# Chlamydomonas reinhardtii CHLRE_12g501550v5 – //unknown protein//

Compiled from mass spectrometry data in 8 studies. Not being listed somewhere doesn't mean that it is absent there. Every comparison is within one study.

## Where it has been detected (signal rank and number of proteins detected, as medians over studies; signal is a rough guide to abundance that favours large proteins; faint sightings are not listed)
* cultured cells  rank 1300 of 3400 (7 studies, 650 to 6200)

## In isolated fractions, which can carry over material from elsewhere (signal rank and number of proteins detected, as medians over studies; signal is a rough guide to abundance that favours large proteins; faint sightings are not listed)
* cultured cells, thylakoid membranes  rank 380 of 1300 (1 study)

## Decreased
* Chlamydomonas reinhardtii cells grown photoautotrophically in TP medium (strains CC-124, CC-125 and CC-4375 IFT46::YFP); high light for 24 h vs normal light: 1.9x (n=12)